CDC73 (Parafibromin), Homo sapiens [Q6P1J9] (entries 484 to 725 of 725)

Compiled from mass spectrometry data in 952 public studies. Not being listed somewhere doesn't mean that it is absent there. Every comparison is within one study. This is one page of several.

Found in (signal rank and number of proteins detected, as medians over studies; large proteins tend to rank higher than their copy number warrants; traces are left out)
HBEC3-KT cells [#2500 of 4600 (1 study)]
HCCLM3 cells [#2800 of 5800 (1 study)]
cortical organoids [#2500 of 4900 (4 studies, 1600 to 3300)]
HepAD38 cells [#2400 of 4400 (1 study)]
SW48 cells [#2100 of 3400 (1 study)]
pancreatic tumor [#3300 of 8200 (2 studies, 2800 to 3800)]
pancreatic stellate cells [#2400 of 4200 (1 study)]
neuroepithelial stem cells [#2100 of 3200 (1 study)]
vertebra [#2800 of 5700 (1 study)]
HPNE cells [#2600 of 4900 (1 study)]
transplanted colon organoids [#2500 of 4700 (1 study)]
dentate gyrus [#2600 of 4900 (1 study)]
Huh7 xenograft tumor (Homo sapiens with Mus musculus) [#2400 of 4400 (1 study)]
choroid plexus organoids [#2900 of 6300 (1 study)]
iPSC-derived astrocytes [#3100 of 6800 (4 studies, 1800 to 4200)]
monocyte-derived mature dendritic cells (Homo sapiens with Human alphaherpesvirus 1) [#2300 of 3900 (1 study)]
THP-1 cells (Homo sapiens with Mycobacterium marinum) [#2100 of 3100 (1 study)]
SCC-25 cells [#2100 of 3300 (1 study)]
OCI cells [#2000 of 2900 (1 study)]
hepatocytes [#2700 of 5200 (1 study)]
proximal tubular epithelial cells [#3000 of 6400 (1 study)]
RPE1 cells [#2700 of 5100 (2 studies, 2200 to 3200)]
ALL-SIL cells [#2200 of 3300 (1 study)]
Caki-1 cells [#2200 of 3400 (1 study)]
A431/CCKBR cells [#2200 of 3500 (1 study)]
HK-2 cells [#2600 of 4600 (2 studies, 2500 to 2700)]
induced hepatocytes [#2900 of 5900 (1 study)]
teratoma [#2200 of 3400 (1 study)]
HPAF-II cells [#2700 of 4900 (1 study)]
blood neutrophils [#2500 of 4100 (3 studies, 1700 to 2700)]
differentiated neurons [#2200 of 3200 (1 study)]
NCI-H838 cells [#2200 of 3100 (1 study)]
RPTEC/TERT1 cells [#2500 of 4000 (1 study)]
peripheral blood leukocytes [#2500 of 4100 (1 study)]
intermediate monocytes [#2500 of 4100 (1 study)]
kidney cortex [#3100 of 6200 (1 study)]
Capan-2 cells [#2700 of 4900 (1 study)]
enteroids [#3100 of 6300 (1 study)]
HMEC-1 cells [#2300 of 3300 (1 study)]
pheochromocytoma cells [#2400 of 3600 (1 study)]
ACHN cells [#2300 of 3400 (1 study)]
SK-N-SH cells [#2300 of 3300 (1 study)]
coronary artery smooth muscle cells [#2500 of 4000 (1 study)]
diffuse intrinsic pontine glioma cells [#2300 of 3300 (1 study)]
patient-derived glioblastoma cells [#2600 of 4100 (1 study)]
EBC-1 cells [#3400 of 7100 (1 study)]
exocrine pancreas parenchyma [#3100 of 5900 (1 study)]
143B cells [#2700 of 4500 (1 study)]
cerebellum [#2500 of 3900 (1 study)]
kidney [#2900 of 5200 (2 studies, 1800 to 4000)]
skin [#2900 of 5200 (3 studies, 2000 to 3700)]
pleura [#3000 of 5500 (1 study)]
colorectal tumor [#3700 of 8000 (2 studies, 2800 to 4500)]
tonsil [#2900 of 5000 (1 study)]
white matter [#2800 of 4700 (2 studies, 1600 to 4100)]
iPSC-derived retinal pigment epithelium [#3600 of 7600 (1 study)]
iPSC-derived myoblasts [#3200 of 5700 (1 study)]
SK-N-BE(2)-C cells [#2900 of 4700 (1 study)]
high-grade glioma [#2800 of 4600 (1 study)]
placenta barrier model [#3500 of 7000 (1 study)]
naive pluripotent stem cells [#2800 of 4300 (1 study)]
cardiac organoids [#3000 of 5200 (2 studies, 2700 to 3400)]
colon [#2800 of 4400 (3 studies, 2400 to 3800)]
iPSC-derived midbrain dopaminergic neurons [#3500 of 6800 (2 studies, 2700 to 4300)]
colorectal adenoma [#3100 of 5200 (2 studies, 2800 to 3400)]
pelvis bone marrow [#3200 of 5500 (1 study)]
skull [#3100 of 5100 (1 study)]
microglia [#3600 of 7200 (1 study)]
monocyte-derived mature dendritic cells (Homo sapiens with Human alphaherpesvirus 2) [#2700 of 3800 (1 study)]
jejunal enteroids [#3500 of 6700 (1 study)]
dermal lymphatic endothelial cells [#3000 of 4600 (1 study)]
pluripotent stem cell-derived neurons [#2800 of 4100 (1 study)]
skin organoid epidermis [#3700 of 7100 (1 study)]
BeWo b30 cells [#2800 of 4000 (1 study)]
stem cell-derived islets [#3000 of 4700 (1 study)]
colon goblet cells [#3700 of 6800 (1 study)]
myotubes [#3100 of 4800 (1 study)]
esophagus [#3500 of 5900 (2 studies, 2900 to 4000)]
germinal vesicle oocytes [#3600 of 6000 (1 study)]
lung microvascular endothelial cells [#3100 of 4600 (1 study)]
intestinal epithelial cell monolayers [#3400 of 5500 (1 study)]
monocyte-derived macrophages [#3500 of 5800 (4 studies, 3400 to 3900)]
cholangiocytes [#4000 of 7500 (1 study)]
liver metastasis [#3900 of 7000 (1 study)]
oral squamous cell carcinoma [#3100 of 4600 (1 study)]
pelvis [#3400 of 5400 (1 study)]
liver [#3400 of 5300 (3 studies, 2500 to 3800)]
aortic smooth muscle cells [#3400 of 5300 (1 study)]
right atrium [#3400 of 5200 (1 study)]
organotypic epidermis [#3900 of 6700 (1 study)]
neutrophils [#3400 of 5000 (1 study)]
thoracic aorta [#3900 of 6800 (1 study)]
brain [#3700 of 5700 (2 studies, 3000 to 4300)]
bronchial epithelial cells [#3600 of 5500 (1 study)]
LGG275 astrocytoma cells [#3600 of 5300 (1 study)]
jejunal enterocytes [#3900 of 6200 (1 study)]
bronchial epithelial cells (Homo sapiens with Severe acute respiratory syndrome coronavirus 2) [#3700 of 5400 (1 study)]
bronchial epithelial cells (Homo sapiens with Severe acute respiratory syndrome-related coronavirus) [#3700 of 5400 (1 study)]
jejunal mucosa [#4200 of 6400 (1 study)]
prefrontal cortex [#4800 of 8500 (1 study)]
myocardium [#4100 of 6000 (1 study)]

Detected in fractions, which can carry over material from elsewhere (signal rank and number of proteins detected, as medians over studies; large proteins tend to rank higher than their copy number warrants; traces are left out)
HEK293 cells, chromatin [#350 of 4500 (1 study)]
REH cells, nucleus [#240 of 1400 (1 study)]
HAP1 cells, nucleus [#320 of 2400 (1 study)]
Huh7 cells, nucleus [#450 of 4200 (1 study)]
Jurkat cells, nucleus [#330 of 1900 (1 study)]
HEK293F cells, nucleus [#550 of 5100 (1 study)]
PC-3 cells, extracellular vesicles [#490 of 3600 (1 study)]
HEK293 cells, Sarkosyl-soluble fraction [#530 of 3300 (1 study)]
K562 cells, NP-40-soluble fraction [#690 of 5400 (1 study)]
fibroblasts, nucleus [#820 of 6600 (1 study)]
fibroblasts, nucleus (Homo sapiens with Murine respirovirus) [#850 of 6600 (1 study)]
BEAS-2B cells, nucleus [#660 of 3600 (1 study)]
MDA-MB-231 cells, nucleus [#950 of 4600 (1 study)]
Huh7 cells, cytoplasm [#1100 of 5700 (1 study)]
naive pluripotent stem cells, chromatin [#1100 of 5600 (1 study)]
HEK293 cells, nucleoplasm [#880 of 3700 (2 studies, 880 to 890)]
RPE1 cells, chromatin [#980 of 4600 (1 study)]
foreskin fibroblasts, nucleus [#1100 of 4500 (1 study)]
KBM-7 cells, chromatin [#940 of 3200 (1 study)]
IMR-90 cells, insoluble fraction [#1500 of 7300 (1 study)]
HEK293T cells, microsomes [#1400 of 6400 (1 study)]
HEK293 cells, soluble fraction [#1200 of 4200 (1 study)]
LS1034 cells, culture medium [#1600 of 5700 (1 study)]

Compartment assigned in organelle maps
nucleus [NCI-H1568 cells, NCI-H1975 cells, NCI-H2009 cells, NCI-H727 cells, Flp-In 293 cells, U2OS cells, HEK293 cells, SGBS preadipocytes, THP-1 cells, iNeurons]
nucleosol [HCC827 cells, MCF7 cells, NCI-H322 cells]

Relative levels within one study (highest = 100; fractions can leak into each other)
PC-3 cells 100, RERF-LC-KJ cells 32, ABC-1 cells 10
embryoid bodies 100, induced pluripotent stem cells 96, foreskin fibroblasts 54
HEL92.1.7 cells 100, SKM-1 cells 96, OCI-AML2 cells 93, MM6 cells 86, down to HL-60 cells 42
KYSE-270 cells 100, SU.86.86 cells 99, TT cells 65, COR-L24 cells 44
induced pluripotent stem cells 100, iPSC-derived endothelial cells 42, HUVEC 25
HEK293T cells 100, HCT116 cells 84, RPE1 cells 66, U2OS cells 42
PH5CH hepatocytes 100, Hep3B cells 90, HLF cells 77, HLE cells 75, down to SNU-387 cells 49
SK-MEL-147 cells 100, Jurkat cells 67, LPS141 cells 63, K562 cells 57, down to MCF7 cells 40
PH5CH-LTm cells 100, PH5CM-LTb1 cells 95, PH5CH cells 72, Hep3B cells 66, down to SNU-387 cells 35
A2780 cells 100, NIH:OVCAR-3 cells 65, ES-2 cells 63, IGROV1 cells 54, down to SK-OV-3 cells 41
fractions of HEK293T cells: whole 100, microsomes 65, REEP5-positive ER membrane vesicles 29

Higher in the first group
HIV-1 and SARS-CoV-2 co-infection vs mock, in primary human brain astrocytes cultured from healthy cortical tissue: 1.3× (n=3)
triple-negative breast tumor vs matched adjacent non-tumor tissue, in surgically resected breast tissue from patients with triple-negative breast cancer: 1.9× (n=9)
BT-549 triple-negative breast cancer cells vs non-tumorigenic MCF-10A cells, in human BT-549 breast cancer cells vs human MCF-10A breast epithelial cells: 1.6× (n=9)
heat shock vs control, in crude chromatin fraction of human HEK293 cells: 3.9× (n=3)
heat shock followed by recovery vs control, in crude chromatin fraction of human HEK293 cells: 3.3× (n=3)
MG132 (from 2 h after infection) vs no MG132, in vaccinia virus infection at 12 h, in human HFFF-TERT fibroblasts: 1.3× (n=3)
iPSC 201B7 vs parental dermal fibroblasts, in human induced pluripotent stem cells 201B7 vs human dermal fibroblasts HDF1388 in culture: 3.8× (n=3)
day 7 of differentiation vs day 0 iPSCs, in human Ff-I01 iPSCs differentiated into hepatocyte-like cells in 2D culture: 1.4× (n=3)
hepatocellular carcinoma tumor vs adjacent non-tumor tissue, in liver tissue from patients with hepatocellular carcinoma: 4.2× (n=124)
large cell neuroendocrine carcinoma vs adenocarcinoma, in early-stage non-small cell lung cancer tumours: 1.4× (n=10)
MDA-MB-231 triple-negative breast cancer cells vs non-tumorigenic MCF-10A cells, in human MDA-MB-231 breast cancer cells vs human MCF-10A breast epithelial cells: 1.6× (n=9)
CPYPP (10 µM, 24 h) vs untreated, in human MDA-MB-435 cells: 1.7× (n=2)
acinar cell carcinoma vs normal, in formalin-fixed paraffin-embedded pancreas tissue from people: 2.7× (n=9)
pancreatoblastoma vs normal, in formalin-fixed paraffin-embedded pancreas tissue from people: 4.1× (n=9)
12 h after enzymatic dissociation vs undissociated monolayer, in human induced pluripotent stem cell-derived retinal pigment epithelium monolayers: 1.3× (n=3)
2 days after wounding vs 1 day after wounding, in full-thickness skin biopsies from leg wounds of healthy older adults: 3× (n=14)

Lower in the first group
6 Gy irradiation (48 h) vs untreated, in PBRM1 knockout cells, in human 1BR3-hTERT immortalized fibroblasts: 1.4× (n=2)
long-term zinc treatment vs untreated, in human 22Rv1 prostate cancer cells: 1.5× (n=3)
bleomycin (60 ug/mL, 72 h) vs DMSO control, in human A549 lung adenocarcinoma cells: 1.7× (n=5)
EBV infection (7 days) vs uninfected, in primary B cells isolated from human peripheral blood and cultured: 1.3× (n=3)
EBV infection (14 days) vs uninfected, in primary B cells isolated from human peripheral blood and cultured: 1.4× (n=3)
EBV infection (28 days) vs uninfected, in primary B cells isolated from human peripheral blood and cultured: 1.5× (n=3)
SARS-CoV-2 infection (24 h) vs mock, in human Calu-3 cells: 1.3× (n=3)
day 70 vs day 0 of differentiation, in human cerebral organoids derived from stem cells: 1.6× (n=4)
day 120 vs day 0 of differentiation, in human cerebral organoids derived from stem cells: 1.6× (n=4)
neurons vs neural progenitor cells, in cortical neurons differentiated from human induced pluripotent stem cells vs neural progenitor cells differentiated from human induced pluripotent stem cells: 1.8× (n=6)
cortical organoids (IDMA medium) vs undifferentiated iPSCs, in 10-week cortical organoids differentiated from human induced pluripotent stem cells vs human induced pluripotent stem cells (UCLiOO017-A-1 line): 3.3× (n=3)
cortical organoids (BrainPhys medium) vs undifferentiated iPSCs, in 10-week cortical organoids differentiated from human induced pluripotent stem cells vs human induced pluripotent stem cells (UCLiOO017-A-1 line): 6× (n=3)
60 days of differentiation vs undifferentiated stem cells, in human neocortex-derived neuroepithelial stem cell cultures: 1.5× (n=3)
90 days of differentiation vs undifferentiated stem cells, in human neocortex-derived neuroepithelial stem cell cultures: 1.6× (n=3)
LAMP2A knockdown vs control, in patient-derived human glioblastoma stem cells: 6.4× (n=4)
TGFB1 (10 ng/mL, 48 h) vs untreated, in human HCCLM3 hepatocellular carcinoma cells: 1.6× (n=3)
miR-940 overexpression vs control pre-miR transfection, in human HT-1080 fibrosarcoma cells: 1.5× (n=4)
day 7 vs day 0 of differentiation, in human imBMEP-A immortalized bone marrow erythroid progenitor cells: 5.9× (n=8)
replicative senescent vs proliferative, in NP-40-insoluble fraction of human IMR90 lung fibroblasts: 1.6× (n=4)
Inflachromene (5 days) vs untreated, in proliferative early-passage human IMR90 lung fibroblasts: 1.7× (n=3)
induced hepatocytes vs iPSCs, both control, in induced hepatocytes differentiated from human iPSCs in culture vs human induced pluripotent stem cells: 1.7× (n=5)
Ngn2-induced neurons (18 days) vs hiPSCs, in human hiPSC-derived Ngn2-induced neurons vs human hiPSCs: 2.5× (n=2)
day 6 vs day 0 of neuronal differentiation, in H9 human embryonic stem cells differentiating into induced neurons by NGN2 induction: 1.3× (n=2)
day 8 vs day 0 of neuronal differentiation, in H9 human embryonic stem cells differentiating into induced neurons by NGN2 induction: 1.6× (n=2)
day 10 vs day 0 of neuronal differentiation, in H9 human embryonic stem cells differentiating into induced neurons by NGN2 induction: 1.6× (n=2)
day 12 vs day 0 of neuronal differentiation, in H9 human embryonic stem cells differentiating into induced neurons by NGN2 induction: 1.6× (n=2)
9 days of differentiation vs undifferentiated iPSCs, in human iPSC-derived NGN2-induced glial-free excitatory neurons (igNeurons) differentiated from iPSCs: 4× (n=3)
day 40 neurons vs undifferentiated iPSCs, in human iPSC-derived NGN2-induced glial-free excitatory neurons (igNeurons) differentiated from iPSCs: 5.7× (n=3)
day 7 of neuronal induction vs undifferentiated iPSCs, in human iPSC-derived cells carrying doxycycline-inducible NGN2, cultured feeder-free: 2.4× (n=3)
day 14 of neuronal induction vs undifferentiated iPSCs, in human iPSC-derived cells carrying doxycycline-inducible NGN2, cultured feeder-free: 2.6× (n=3)
day 60 vs day 5 of maturation, wild type, in human iPSC-derived cardiomyocytes: 2.4× (n=3)
day 60 vs day 5 of maturation, cTnC D65A mutant, in human iPSC-derived cardiomyocytes: 4.9× (n=3)
iPSC-derived endothelial cells (day 21) vs undifferentiated iPSCs, in human iPSC-derived endothelial cells vs human induced pluripotent stem cells: 2.1× (n=3)
day 17 of differentiation vs day 0, in human induced pluripotent stem cells differentiated into keratinocytes in culture: 1.9× (n=5)
day 7 of neuronal differentiation vs undifferentiated iPSCs, in human KOLF2.1J iPSCs differentiated into neurons in culture: 1.9× (n=5)
day 10 of neuronal differentiation vs undifferentiated iPSCs, in human KOLF2.1J iPSCs differentiated into neurons in culture: 2.9× (n=5)
day 14 of neuronal differentiation vs undifferentiated iPSCs, in human KOLF2.1J iPSCs differentiated into neurons in culture: 3.6× (n=5)
day 21 of neuronal differentiation vs undifferentiated iPSCs, in human KOLF2.1J iPSCs differentiated into neurons in culture: 4.1× (n=5)
day 28 of neuronal differentiation vs undifferentiated iPSCs, in human KOLF2.1J iPSCs differentiated into neurons in culture: 3.8× (n=5)
day 17 of differentiation vs day 0 iPSCs, in human Ff-I01 iPSCs differentiated into hepatocyte-like cells in 2D culture: 1.4× (n=2)
day 21 of differentiation vs day 0 iPSCs, in human Ff-I01 iPSCs differentiated into hepatocyte-like cells in 2D culture: 1.9× (n=3)
heat shock (0 h recovery) vs mock shock, in NP-40-soluble proteins of human K562 cells: 1.8× (n=3)
heat shock (1 h recovery) vs mock shock, in NP-40-soluble proteins of human K562 cells: 1.6× (n=3)
heat shock (2 h recovery) vs mock shock, in NP-40-soluble proteins of human K562 cells: 1.6× (n=3)
heat shock (3 h recovery) vs mock shock, in NP-40-soluble proteins of human K562 cells: 1.7× (n=3)
day 34 vs day 22 of differentiation, in kidney organoids differentiated from human induced pluripotent stem cells: 1.6× (n=3)
lymphocyte-rich hepatocellular carcinoma vs adjacent normal tissue, in formalin-fixed paraffin-embedded liver tissue from patients with hepatocellular carcinoma: 1.5× (n=13)
day 15 of differentiation vs day 0, wild type, in human LUHMES cells differentiated towards neurons in culture: 1.5× (n=3)
CD44 siRNA knockdown vs control, in human MDA-MB-231 breast cancer cells: 1.3× (n=3)
palbociclib (7 days) vs DMSO, in serum-containing medium, in human MDA-MB-231 breast cancer cells: 2.3× (n=2)
palbociclib (7 days) vs DMSO, serum-free medium for the last 24 h, in human MDA-MB-231 breast cancer cells: 2.1× (n=3)
IGF1 supplementation vs none, day 8 of differentiation, in primary human myotubes differentiated in culture from skeletal muscle myoblasts in serum-free medium: 2.1× (n=4)
day 59 duct-like organoids vs day 13 pancreatic progenitors, in pancreatic cells differentiated in vitro from human embryonic stem cell line HUES8: 1.3× (n=3)
PC3 prostate cancer cells vs benign RWPE-1 cells, both in MEM, in human PC3 prostate cancer cells vs human RWPE-1 benign prostate epithelial cells: 2.1× (n=3)
day 8 vs day 0 of neuronal induction, 2D culture, in human ReNcell neural stem cells differentiated into neurons: 1.6× (n=2)
day 18 vs day 0 of neuronal induction, 2D culture, in human ReNcell neural stem cells differentiated into neurons: 1.6× (n=2)
palbociclib 6 days vs 2 days, in human RPE1 cells arrested in G1 with palbociclib: 1.4× (n=3)
differentiation for 10 days vs undifferentiated, wild type, in human SH-SY5Y neuroblastoma cells: 1.8× (n=3)
FB23-2 (8 µM, 24 h) vs DMSO, in patient-derived SU-DIPGXIII diffuse midline glioma cells: quantified only in DMSO control (n=3)
MVA infection (12 h) vs mock-infected (12 h), in PMA-differentiated human THP-1 macrophages: 1.5× (n=2)
MVA infection with cytosine arabinoside (12 h) vs mock-infected (12 h), in PMA-differentiated human THP-1 macrophages: 1.5× (n=2)
PMA-differentiated M0 macrophages vs undifferentiated THP-1 monocytes, in PMA-differentiated human THP-1 macrophages vs human THP-1 cells: 1.7× (n=3)
aging vs control, in human WI-38 fibroblast cells: 2.2×

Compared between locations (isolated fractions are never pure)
late vs early endosomes, infected without amphotericin B, in Homo sapiens A549 cells: 1.8× lower (n=3)
cancer-associated fibroblasts vs cancer cell lines, in Homo sapiens: 1.7× lower (n=3)
nucleus vs cytosol, resting cells, in Homo sapiens CD4+ T cells: 8.6× higher (n=3)
isolated cerebral vessels vs bulk cortical tissue, in cortical brain tissue of healthy adult humans: 5.4× higher (n=4)
nucleus vs cytoplasm in mock-infected cells, in Homo sapiens cultured cells: 7.2× higher (n=4)
fibroblasts vs iPSCs, in Homo sapiens: 1.8× lower (n=3)
nuclear vs cytoplasmic fraction, mock-infected, in Homo sapiens foreskin fibroblasts: 6.5× higher (n=3)
immortalized HCMEC/D3 cells vs primary HBMVEC, in Homo sapiens: 1.6× higher (n=3)
nuclear fraction vs cytoplasmic fraction, in Homo sapiens HEK293F cells: 13× higher (n=4)
microsomes vs cell lysate, in human HEK293T cells expressing cleavable epitope-tagged REEP5: 1.6× lower (n=3)
microsomes vs cell lysate, in human HEK293T cells expressing cleavable epitope-tagged SEC61b: 1.4× lower (n=3)
hepatic stellate cells vs hepatocytes, in Homo sapiens: 3× higher (n=3)
HepG2 cells vs PH5CH hepatocytes, in Homo sapiens: 1.9× lower (n=3)
Huh-7 Lunet hepatoma cells vs HEK293 cells, in Homo sapiens: 1.6× lower (n=4)
HUVECs vs iPSCs, in Homo sapiens: 3.1× lower (n=3)
neurites vs somata, wild-type ZNF804A, in Homo sapiens iPSC-derived cortical neurons: 2.3× lower (n=5)
100,000 g pellet vs 10,000 g pellet, in extracellular vesicles from conditioned medium of human Jurkat cells: 1.9× lower (n=3)
CD44-negative GLAST-negative oligodendrocyte-like cells vs CD44-positive GLAST-positive astrocyte-like cells, in sorted cells of the IDH1-mutant astrocytoma-derived line LGG275 after growth factor withdrawal: 1.5× higher (n=3)
liver sinusoidal endothelial cells vs hepatocytes, in Homo sapiens: 4.5× higher (n=3)
nucleus vs whole cell input, in human neural stem cells: 1.5× higher (n=4)
nucleus vs cytosol, in human neural stem cells: 1.6× higher (n=4)

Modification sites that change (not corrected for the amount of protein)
S178 phosphorylation (Q6P1J9): 30 min anti-IgM stimulation vs unstimulated, both with DMSO solvent, in human BL-2 Burkitt lymphoma cells: 2× lower (n=2)
S178 phosphorylation (Q6P1J9): 10% serum (10 min) vs untreated, in human DLD-1 cells: 47× higher (n=4)
S212 phosphorylation (Q6P1J9): 10% serum (10 min) vs untreated, in human HaCaT cells: 3.2× higher (n=4)
S212 phosphorylation (Q6P1J9): okadaic acid vs untreated, in human retinal pigment epithelial cells: 1.3× higher (n=3)
T359 phosphorylation (Q6P1J9): 10% serum (10 min) vs untreated, in human HaCaT cells: 48× lower (n=4)